## Rattus norvegicus Ptprf, Receptor-type tyrosine-protein phosphatase F

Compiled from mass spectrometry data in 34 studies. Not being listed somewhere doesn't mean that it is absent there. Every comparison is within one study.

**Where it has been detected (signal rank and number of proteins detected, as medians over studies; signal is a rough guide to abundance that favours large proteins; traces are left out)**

medial amygdala  no. 820 of 4500 (1 study)
cerebrospinal fluid  no. 530 of 990 (1 study)
medial prefrontal cortex  no. 1400 of 4500 (1 study)
neurointermediate lobe of pituitary  no. 2000 of 7400 (2 studies, 1500 to 2400)
urine  no. 1000 of 1900 (1 study)
trigeminal ganglion  no. 1700 of 4800 (1 study)
INS-1E cells  no. 2500 of 10000 (1 study)
cultured neuronal cells  no. 2000 of 6300 (1 study)
lung  no. 1900 of 5100 (3 studies, 1700 to 3000)
kidney  no. 2400 of 7300 (3 studies, 1900 to 4000)
INS-1 cells  no. 2000 of 5000 (1 study)
cerebral cortex  no. 1900 of 3900 (1 study)
bone marrow mesenchymal stromal cells  no. 2600 of 7300 (1 study)
lateral septum  no. 1900 of 3800 (1 study)
spinal cord  no. 2100 of 4600 (2 studies, 610 to 3600)
heart primordium  no. 2800 of 7200 (1 study)
prostate  no. 2100 of 3900 (1 study)
frontal cortex  no. 2800 of 6700 (1 study)
hippocampus  no. 2700 of 5600 (5 studies, 2300 to 3900)
brain  no. 1900 of 2800 (3 studies, 1800 to 4000)
cortical neurons  no. 2700 of 4700 (1 study)
primitive heart tube  no. 3600 of 7100 (1 study)
cerebellum molecular layer  no. 3400 of 5100 (1 study)
cerebellar white matter  no. 3400 of 4900 (1 study)

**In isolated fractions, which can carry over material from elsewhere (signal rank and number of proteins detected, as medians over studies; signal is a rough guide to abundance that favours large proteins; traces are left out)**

cultured neuronal cells, culture medium  no. 540 of 2900 (1 study)
PC12 cells, culture medium  no. 450 of 1900 (1 study)
INS-1E cells, membranes  no. 1600 of 9300 (1 study)
INS-1E cells, nucleus  no. 1600 of 9300 (1 study)
liver, microsomes  no. 1600 of 5400 (1 study)

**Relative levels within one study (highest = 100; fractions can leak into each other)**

fractions of INS-1E cells: nucleus 100, membranes 83, whole 45, cytoplasm 6

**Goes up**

VAMP7 knockout vs wild type [secreted proteins in the culture medium of rat PC12 cells]: 3.6× (n=3)
3D spheroid culture vs 2D monolayer culture [primary cells from DMBA-induced mammary tumours of female Wistar rats, expanded in culture]: 2.9× (n=5)

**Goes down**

thapsigargin 200 nM (16 h) vs untreated [rat INS-1E insulinoma cells]: 1.6× (n=2)
thapsigargin 200 nM (24 h) vs untreated [rat INS-1E insulinoma cells]: 1.8× (n=2)

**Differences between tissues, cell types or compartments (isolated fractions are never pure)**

cytoplasm vs total lysate [Rattus norvegicus INS-1E cells]: 11× lower (n=3)
nucleus vs total lysate [Rattus norvegicus INS-1E cells]: 2.1× higher (n=3)